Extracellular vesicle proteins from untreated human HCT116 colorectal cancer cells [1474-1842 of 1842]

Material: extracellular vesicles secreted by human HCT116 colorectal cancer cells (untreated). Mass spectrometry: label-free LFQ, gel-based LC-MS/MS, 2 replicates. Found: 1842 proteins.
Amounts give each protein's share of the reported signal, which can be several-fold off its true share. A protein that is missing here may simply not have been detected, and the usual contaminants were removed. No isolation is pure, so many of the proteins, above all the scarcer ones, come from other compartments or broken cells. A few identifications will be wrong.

TUBB4A: 16 ppm, detected in 1 of 2; STK26: 16 ppm, detected in 1 of 2; LGALS8: 16 ppm, detected in 1 of 2; EXOSC7: 16 ppm, detected in 1 of 2; STX2: 16 ppm, detected in 1 of 2; BZW2: 16 ppm, detected in 1 of 2; MAT2B: 16 ppm, detected in 1 of 2; TNFAIP3: 16 ppm, detected in 1 of 2; ACTL6A/ACTL6B: 16 ppm, detected in 1 of 2; CHPF: 16 ppm; TAX1BP1: 16 ppm, detected in 1 of 2; CSNK2A2: 16 ppm, detected in 1 of 2; THSD4: 16 ppm, detected in 1 of 2; MEMO1: 16 ppm, detected in 1 of 2; TIPRL: 16 ppm, detected in 1 of 2; OAT: 16 ppm, detected in 1 of 2; CDC42BPB: 16 ppm.
PPP6C: 16 ppm, detected in 1 of 2; ADAM17: 16 ppm, detected in 1 of 2; EPS15L1: 16 ppm; FAM98B: 16 ppm, detected in 1 of 2; LTBP1: 15 ppm, detected in 1 of 2; APMAP: 15 ppm, detected in 1 of 2; IGF2BP3: 15 ppm, detected in 1 of 2; SAFB: 15 ppm, detected in 1 of 2; MBNL1/MBNL3: 15 ppm, detected in 1 of 2; ACBD3: 15 ppm, detected in 1 of 2; PTPN1: 15 ppm, detected in 1 of 2; CAV2: 15 ppm, detected in 1 of 2; SLC4A7: 15 ppm; DNAAF5: 15 ppm, detected in 1 of 2; TRMT112: 15 ppm, detected in 1 of 2; NAT10: 15 ppm, detected in 1 of 2; TBL1XR1/TBL1X/TBL1Y: 15 ppm, detected in 1 of 2.
KIF14: 15 ppm, detected in 1 of 2; ARIH1: 15 ppm, detected in 1 of 2; PAK4/PAK5: 15 ppm, detected in 1 of 2; NLN: 15 ppm; ETFB: 15 ppm, detected in 1 of 2; GAPVD1: 15 ppm, detected in 1 of 2; NUP205: 14 ppm, detected in 1 of 2; VDAC2: 14 ppm, detected in 1 of 2; BAG5: 14 ppm, detected in 1 of 2; EPHB4/EPHA8: 14 ppm; RFC3: 14 ppm, detected in 1 of 2; ABI2: 14 ppm, detected in 1 of 2; TMED4: 14 ppm, detected in 1 of 2; DDOST: 14 ppm, detected in 1 of 2; WASHC5: 14 ppm; NPNT: 14 ppm, detected in 1 of 2; INTS13: 14 ppm, detected in 1 of 2.
SLC7A6: 14 ppm, detected in 1 of 2; SEC24D: 14 ppm, detected in 1 of 2; BOP1: 14 ppm, detected in 1 of 2; MAPKAPK3: 14 ppm, detected in 1 of 2; GEMIN4: 14 ppm, detected in 1 of 2; RBM4/RBM4B: 14 ppm, detected in 1 of 2; KIFBP: 14 ppm; ELAC2: 14 ppm, detected in 1 of 2; DNPEP: 14 ppm, detected in 1 of 2; KIF5C: 14 ppm, detected in 1 of 2; SRRT: 14 ppm, detected in 1 of 2; SYNE2: 14 ppm, detected in 1 of 2; UCHL3: 14 ppm, detected in 1 of 2; DOCK1: 14 ppm; EIF4G2: 14 ppm, detected in 1 of 2; PTPA: 14 ppm, detected in 1 of 2; SNU13: 14 ppm, detected in 1 of 2.
UBE3A: 14 ppm, detected in 1 of 2; CDC5L: 14 ppm, detected in 1 of 2; PRKAG1/PRKAG2: 14 ppm, detected in 1 of 2; MLEC: 13 ppm, detected in 1 of 2; EXOC2: 13 ppm, detected in 1 of 2; ESYT2: 13 ppm, detected in 1 of 2; GMPPA: 13 ppm, detected in 1 of 2; SLC5A6: 13 ppm, detected in 1 of 2; RAB3GAP2: 13 ppm; CPNE7: 13 ppm, detected in 1 of 2; LAMA3: 13 ppm, detected in 1 of 2; EML3: 13 ppm; UBE2K: 13 ppm, detected in 1 of 2; NOTCH1: 13 ppm, detected in 1 of 2; DPP9: 13 ppm, detected in 1 of 2; TGFB1: 13 ppm, detected in 1 of 2; KIF4A/KIF4B: 13 ppm, detected in 1 of 2.
PDP1: 13 ppm, detected in 1 of 2; HINT3: 13 ppm, detected in 1 of 2; STEAP3: 13 ppm, detected in 1 of 2; ATP13A3: 12 ppm; QTRT2: 12 ppm; GAN: 12 ppm; CPD: 12 ppm, detected in 1 of 2; RTN4RL2: 12 ppm, detected in 1 of 2; ENPP1: 12 ppm, detected in 1 of 2; DDAH1: 12 ppm, detected in 1 of 2; CUL4A: 12 ppm, detected in 1 of 2; TNFAIP2: 12 ppm; RCL1: 12 ppm; SYMPK: 12 ppm, detected in 1 of 2; GCLC: 12 ppm, detected in 1 of 2; SLK: 12 ppm, detected in 1 of 2; DDX19A/DDX19B: 12 ppm, detected in 1 of 2.
VTI1B: 12 ppm, detected in 1 of 2; SMCHD1: 12 ppm, detected in 1 of 2; TP53BP1: 12 ppm, detected in 1 of 2; FAM120A/FAM120A2P: 12 ppm, detected in 1 of 2; NAPG: 12 ppm, detected in 1 of 2; PRIM2: 12 ppm, detected in 1 of 2; IGF2BP2: 12 ppm, detected in 1 of 2; SUPT5H: 12 ppm, detected in 1 of 2; SLC30A1: 12 ppm, detected in 1 of 2; EXOC3: 12 ppm; PABPN1/BCL2L2/PABPN1L: 11 ppm, detected in 1 of 2; DLG3: 11 ppm, detected in 1 of 2; GNA14: 11 ppm, detected in 1 of 2; POLR1A: 11 ppm, detected in 1 of 2; ARVCF: 11 ppm; FUBP3: 11 ppm, detected in 1 of 2; ATP6V1C1: 11 ppm, detected in 1 of 2.
DDX23: 11 ppm, detected in 1 of 2; STX12: 11 ppm, detected in 1 of 2; CLSTN3: 11 ppm, detected in 1 of 2; GTPBP4: 11 ppm, detected in 1 of 2; NCOA4: 11 ppm, detected in 1 of 2; CC2D1B: 11 ppm; XPO4: 11 ppm, detected in 1 of 2; CPSF3: 11 ppm, detected in 1 of 2; RNF31: 11 ppm; PTER: 11 ppm, detected in 1 of 2; COG7: 11 ppm, detected in 1 of 2; EIF2B2: 11 ppm, detected in 1 of 2; THOC2: 11 ppm, detected in 1 of 2; CAPN5: 11 ppm, detected in 1 of 2; PEF1: 11 ppm, detected in 1 of 2; RANBP2/RGPD5/RGPD8/…: 11 ppm, detected in 1 of 2; MAPRE2: 11 ppm, detected in 1 of 2.
CDK9: 11 ppm, detected in 1 of 2; PALLD: 11 ppm, detected in 1 of 2; LLGL1: 11 ppm, detected in 1 of 2; SRRM1: 11 ppm, detected in 1 of 2; LSS: 11 ppm, detected in 1 of 2; NSDHL: 11 ppm, detected in 1 of 2; ARHGAP12: 11 ppm, detected in 1 of 2; RAP1GDS1: 11 ppm, detected in 1 of 2; ASPH: 11 ppm, detected in 1 of 2; ATP6V1H: 10 ppm, detected in 1 of 2; GOLGA3: 10 ppm, detected in 1 of 2; RNF20: 10 ppm, detected in 1 of 2; CRK: 10 ppm, detected in 1 of 2; USP8: 10 ppm; ABCF2: 10 ppm, detected in 1 of 2; WDR6: 10 ppm; PRKAA1/PRKAA2: 10 ppm, detected in 1 of 2.
ECHDC1: 10 ppm, detected in 1 of 2; NOMO1: 10 ppm, detected in 1 of 2; TSR1: 10 ppm, detected in 1 of 2; PDE12: 10 ppm, detected in 1 of 2; SMARCA4/SMARCA2: 10 ppm, detected in 1 of 2; NBR1: 10 ppm, detected in 1 of 2; COPS7A: 10 ppm, detected in 1 of 2; SEC16A: 10 ppm, detected in 1 of 2; SUMF2: 10 ppm, detected in 1 of 2; DOCK5: 10 ppm, detected in 1 of 2; ANAPC1: 10 ppm, detected in 1 of 2; STK10: 10 ppm; POR: 9.9 ppm, detected in 1 of 2; NCDN: 9.9 ppm, detected in 1 of 2; DHX29: 9.9 ppm, detected in 1 of 2; GMPPB: 9.9 ppm, detected in 1 of 2; ITGB8: 9.8 ppm.
KLC4/KLC3: 9.8 ppm, detected in 1 of 2; DNAAF10: 9.7 ppm, detected in 1 of 2; CHST14: 9.7 ppm, detected in 1 of 2; PI4K2A: 9.7 ppm, detected in 1 of 2; PLOD2: 9.7 ppm, detected in 1 of 2; FAM91A1/LINC00869: 9.6 ppm, detected in 1 of 2; OGFR: 9.6 ppm, detected in 1 of 2; MID1: 9.6 ppm, detected in 1 of 2; GOLIM4: 9.5 ppm, detected in 1 of 2; RBM12: 9.5 ppm, detected in 1 of 2; TJP2: 9.5 ppm, detected in 1 of 2; HK2: 9.5 ppm, detected in 1 of 2; AMPD2: 9.5 ppm, detected in 1 of 2; EPHB2: 9.4 ppm, detected in 1 of 2; CNTN1: 9.4 ppm; ERLIN1/ERLIN2: 9.3 ppm, detected in 1 of 2; DHX30: 9.3 ppm, detected in 1 of 2.
USP24: 9.3 ppm, detected in 1 of 2; USP11: 9.2 ppm, detected in 1 of 2; ACVR1: 9.2 ppm, detected in 1 of 2; PDS5A: 9.2 ppm, detected in 1 of 2; PUF60: 9.1 ppm, detected in 1 of 2; PSIP1: 9.1 ppm, detected in 1 of 2; PIK3R4: 9.1 ppm, detected in 1 of 2; TP53I3: 9 ppm, detected in 1 of 2; AFG2A: 8.9 ppm, detected in 1 of 2; TRA2A: 8.9 ppm; NUP43: 8.8 ppm, detected in 1 of 2; SDSL: 8.8 ppm, detected in 1 of 2; PABPC4/PABPC4L: 8.8 ppm, detected in 1 of 2; U2SURP: 8.8 ppm, detected in 1 of 2; FDFT1: 8.8 ppm, detected in 1 of 2; ESRP1: 8.7 ppm, detected in 1 of 2; INTS7: 8.7 ppm, detected in 1 of 2.
PWP2: 8.7 ppm, detected in 1 of 2; GBF1: 8.7 ppm, detected in 1 of 2; OXCT1: 8.7 ppm, detected in 1 of 2; DHX16: 8.6 ppm, detected in 1 of 2; PPP1R13L: 8.6 ppm, detected in 1 of 2; CASP3: 8.6 ppm, detected in 1 of 2; CTR9: 8.6 ppm, detected in 1 of 2; WDR45B: 8.6 ppm, detected in 1 of 2; RAB3GAP1: 8.6 ppm, detected in 1 of 2; AFDN: 8.5 ppm, detected in 1 of 2; TSPAN5: 8.4 ppm, detected in 1 of 2; ARHGAP17: 8.4 ppm, detected in 1 of 2; GALK1: 8.4 ppm, detected in 1 of 2; DST: 8.3 ppm, detected in 1 of 2; PLAA: 8.3 ppm, detected in 1 of 2; TUBGCP3: 8.2 ppm, detected in 1 of 2; POLD1: 8.2 ppm, detected in 1 of 2.
CACNA2D2: 8.1 ppm, detected in 1 of 2; SMARCE1: 8.1 ppm, detected in 1 of 2; GIT1/GIT2: 8 ppm, detected in 1 of 2; NSFL1C: 7.9 ppm, detected in 1 of 2; ENAH/EVL: 7.9 ppm, detected in 1 of 2; PAPOLA/PAPOLB: 7.8 ppm, detected in 1 of 2; VPS45: 7.8 ppm, detected in 1 of 2; NUDT4: 7.8 ppm, detected in 1 of 2; WDR44: 7.8 ppm, detected in 1 of 2; XAB2: 7.7 ppm, detected in 1 of 2; TGOLN2: 7.7 ppm, detected in 1 of 2; ANTXR1: 7.7 ppm, detected in 1 of 2; OGT: 7.7 ppm, detected in 1 of 2; MED23: 7.7 ppm, detected in 1 of 2; DDX18: 7.6 ppm, detected in 1 of 2; PTK2: 7.6 ppm, detected in 1 of 2; JAK1: 7.5 ppm, detected in 1 of 2.
RBM14: 7.4 ppm, detected in 1 of 2; TCF25: 7.4 ppm, detected in 1 of 2; HERC2: 7.4 ppm, detected in 1 of 2; ABR: 7.3 ppm, detected in 1 of 2; UTP18: 7.3 ppm, detected in 1 of 2; SCRIB: 7.3 ppm, detected in 1 of 2; TOR3A: 7.3 ppm, detected in 1 of 2; RPN2: 7.2 ppm, detected in 1 of 2; OAS3: 7.2 ppm, detected in 1 of 2; CDK7/DCLK3: 7.2 ppm, detected in 1 of 2; TOP2A: 7.1 ppm, detected in 1 of 2; PURA: 7.1 ppm, detected in 1 of 2; RNF213: 7.1 ppm, detected in 1 of 2; PKP2: 7.1 ppm, detected in 1 of 2; NOSIP: 7 ppm, detected in 1 of 2; BAIAP2L1: 6.9 ppm, detected in 1 of 2; WDR74: 6.8 ppm, detected in 1 of 2.
TTC4: 6.6 ppm, detected in 1 of 2; PPT1: 6.6 ppm, detected in 1 of 2; TOR1B: 6.6 ppm, detected in 1 of 2; RRM2: 6.5 ppm, detected in 1 of 2; COG4: 6.5 ppm, detected in 1 of 2; EXOSC2: 6.5 ppm, detected in 1 of 2; PUS7: 6.4 ppm, detected in 1 of 2; UBR1: 6.4 ppm, detected in 1 of 2; EPB41L1: 6.4 ppm, detected in 1 of 2; RNMT: 6.4 ppm, detected in 1 of 2; NELFB: 6.3 ppm, detected in 1 of 2; DDX24: 6.3 ppm, detected in 1 of 2; LEO1: 6.2 ppm, detected in 1 of 2; PLCG2: 6.2 ppm, detected in 1 of 2; ANAPC4: 6.1 ppm, detected in 1 of 2; ERBB2/ERBB4: 6.1 ppm, detected in 1 of 2; CPSF2: 6.1 ppm, detected in 1 of 2.
FYCO1: 6.1 ppm, detected in 1 of 2; USP6NL: 6 ppm, detected in 1 of 2; PPP4R3A: 5.9 ppm, detected in 1 of 2; OSBPL3: 5.9 ppm, detected in 1 of 2; SHCBP1: 5.9 ppm, detected in 1 of 2; POLR1B: 5.8 ppm, detected in 1 of 2; DHX36: 5.8 ppm, detected in 1 of 2; HSPA14: 5.7 ppm, detected in 1 of 2; ZW10: 5.6 ppm, detected in 1 of 2; ELP3: 5.6 ppm, detected in 1 of 2; KIF2A: 5.6 ppm, detected in 1 of 2; HK1/HK3: 5.6 ppm, detected in 1 of 2; SH3BP4: 5.5 ppm, detected in 1 of 2; VCPIP1: 5.5 ppm, detected in 1 of 2; ACO2: 5.4 ppm, detected in 1 of 2; ITPR3/ITPR2: 5.4 ppm, detected in 1 of 2; PRP4K: 5.4 ppm, detected in 1 of 2.
COG1: 5.4 ppm, detected in 1 of 2; RRAGA/RRAGB: 5.3 ppm, detected in 1 of 2; WDR3: 5.3 ppm, detected in 1 of 2; SLC16A7: 5.3 ppm, detected in 1 of 2; MSH6: 5.2 ppm, detected in 1 of 2; ARID1A: 5.2 ppm, detected in 1 of 2; FXR2: 5.2 ppm, detected in 1 of 2; TRIM26: 5.2 ppm, detected in 1 of 2; PIP5K1A/PIP5K1B/PIP5K1C: 5.1 ppm, detected in 1 of 2; CDK5RAP3: 5.1 ppm, detected in 1 of 2; DYNC1LI2: 5.1 ppm, detected in 1 of 2; CMSS1: 5 ppm, detected in 1 of 2; MGAT4B: 4.8 ppm, detected in 1 of 2; UPF2: 4.8 ppm, detected in 1 of 2; EIF2B4: 4.7 ppm, detected in 1 of 2; TEP1: 4.6 ppm, detected in 1 of 2; PUM3: 4.5 ppm, detected in 1 of 2.
CWC22: 4.5 ppm, detected in 1 of 2; LSG1: 4.5 ppm, detected in 1 of 2; GATAD2A: 4.5 ppm, detected in 1 of 2; WDR36: 4.4 ppm, detected in 1 of 2; NEK9: 4.4 ppm, detected in 1 of 2; TTC17: 4.4 ppm, detected in 1 of 2; IPO8: 4.3 ppm, detected in 1 of 2; DEF6/DNAI7: 4.3 ppm, detected in 1 of 2; ADSS1: 4.2 ppm, detected in 1 of 2; MGRN1/RNF157: 4.1 ppm, detected in 1 of 2; PARD3: 4.1 ppm, detected in 1 of 2; JMJD6: 4 ppm, detected in 1 of 2; GLCE: 4 ppm, detected in 1 of 2; VPS18: 3.9 ppm, detected in 1 of 2; RANBP9: 3.9 ppm, detected in 1 of 2; MAD1L1: 3.9 ppm, detected in 1 of 2; PANK4: 3.8 ppm, detected in 1 of 2.
MED12: 3.8 ppm, detected in 1 of 2; HBS1L: 3.8 ppm, detected in 1 of 2; AIFM2: 3.8 ppm, detected in 1 of 2; GTF3C4: 3.7 ppm, detected in 1 of 2; USP19: 3.7 ppm, detected in 1 of 2; TRIO: 3.6 ppm, detected in 1 of 2; UACA: 3.6 ppm, detected in 1 of 2; TCERG1/TCERG1L: 3.5 ppm, detected in 1 of 2; KIF20A: 3.5 ppm, detected in 1 of 2; FKBP15: 3.4 ppm, detected in 1 of 2; HOOK1: 3.4 ppm, detected in 1 of 2; PPP2R1B: 3.3 ppm, detected in 1 of 2; DIP2C: 3.1 ppm, detected in 1 of 2; USP48: 3.1 ppm, detected in 1 of 2; TAOK2: 3 ppm, detected in 1 of 2; GNL3: 3 ppm, detected in 1 of 2; HYAL2: 3 ppm, detected in 1 of 2.
WDR70: 3 ppm, detected in 1 of 2; MROH1: 2.9 ppm, detected in 1 of 2; REPIN1: 2.9 ppm, detected in 1 of 2; MAGED2/TRO: 2.8 ppm, detected in 1 of 2; AKAP9: 2.8 ppm, detected in 1 of 2; TRAFD1: 2.8 ppm, detected in 1 of 2; EXOC6B: 2.6 ppm, detected in 1 of 2; CDC27: 2.6 ppm, detected in 1 of 2; VPS53: 2.4 ppm, detected in 1 of 2; TRRAP: 2.4 ppm, detected in 1 of 2; MIB1: 2.4 ppm, detected in 1 of 2; ZNFX1: 2.3 ppm, detected in 1 of 2; MED14: 2.3 ppm, detected in 1 of 2; NDUFS3: 2.2 ppm, detected in 1 of 2; EHBP1L1/EHBP1: 2.2 ppm, detected in 1 of 2; ATG9A: 1.9 ppm, detected in 1 of 2; ZYG11B: 1.9 ppm, detected in 1 of 2.
STT3B: 1.8 ppm, detected in 1 of 2; GTPBP1: 1.7 ppm, detected in 1 of 2; ZDBF2: 1.6 ppm, detected in 1 of 2; AKAP8: 1.5 ppm, detected in 1 of 2; IL17RA: 1.3 ppm, detected in 1 of 2; MED17: 1.3 ppm, detected in 1 of 2; TUT7: 1.3 ppm, detected in 1 of 2; NFXL1: 1.1 ppm, detected in 1 of 2; MALT1: 0.78 ppm, detected in 1 of 2; NOM1: 0.73 ppm, detected in 1 of 2; CDC42BPG: 0.33 ppm, detected in 1 of 2; GLMN: 0.26 ppm, detected in 1 of 2.